== Blood neutrophil cytosol in severe COVID-19 compared with healthy donors ==

Neutrophils were purified from the blood of patients with severe COVID-19 and of healthy donors. The cytosolic fraction was profiled by label-free proteomics with spectral counting. Neutrophils in severe COVID-19 are hyperactivated, and the study focuses on cytosolic PCNA, a scaffold protein that in neutrophils regulates survival, oxidative burst and energy metabolism.

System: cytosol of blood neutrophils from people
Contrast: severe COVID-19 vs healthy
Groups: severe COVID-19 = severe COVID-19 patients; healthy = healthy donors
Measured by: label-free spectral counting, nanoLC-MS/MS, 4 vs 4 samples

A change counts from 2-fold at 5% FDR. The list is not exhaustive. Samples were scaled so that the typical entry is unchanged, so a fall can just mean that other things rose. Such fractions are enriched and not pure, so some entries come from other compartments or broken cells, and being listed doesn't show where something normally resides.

Of 727 proteins tested, 12 were higher and 4 lower in “severe COVID-19” than in “healthy”.

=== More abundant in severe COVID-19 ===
HSP90B1 Endoplasmin [P14625] | 4.8-fold, 4/4 agree
H1-2 Histone H1.2 [P16403] | 4.7-fold, 4/4 agree
TPI1 Triosephosphate isomerase [P60174] | 3.9-fold, 4/4 agree
HSP90AB1 Heat shock protein HSP 90-beta [P08238] | 3-fold, 4/4 agree
HSPA5 Endoplasmic reticulum chaperone BiP [P11021] | 2.2-fold, 4/4 agree

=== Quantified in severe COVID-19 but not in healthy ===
LAP3 Cytosol aminopeptidase [P28838] | 4/4 replicates
MX1 Interferon-induced GTP-binding protein Mx1 [P20591] | 4/4 replicates
IFIT3 Interferon-induced protein with tetratricopeptide repeats 3 [O14879] | 4/4 replicates
STAT1 Signal transducer and activator of transcription 1-alpha/beta [P42224] | 4/4 replicates
CMPK2 UMP-CMP kinase 2, mitochondrial [Q5EBM0] | 4/4 replicates
FKBP5 Peptidyl-prolyl cis-trans isomerase FKBP5 [Q13451] | 4/4 replicates
OAS3 2'-5'-oligoadenylate synthase 3 [Q9Y6K5] | 4/4 replicates

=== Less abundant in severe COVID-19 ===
CAMP Cathelicidin antimicrobial peptide [P49913] | 8.6-fold, 4/4 agree
CORO1C Coronin-1C [Q9ULV4] | 4.4-fold, 4/4 agree
MSN Moesin [P26038] | 2-fold, 4/4 agree

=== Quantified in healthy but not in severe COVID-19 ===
FBP1 Fructose-1,6-bisphosphatase 1 [P09467] | 4/4 replicates

Proteins induced by interferon, including MX1, IFIT3, OAS3, STAT1, CMPK2 and LAP3, appear only in patients, while the ER chaperones endoplasmin and BiP and HSP90-beta rise. FKBP5 is a classic glucocorticoid-responsive gene, so its appearance may reflect corticosteroid treatment as well as disease.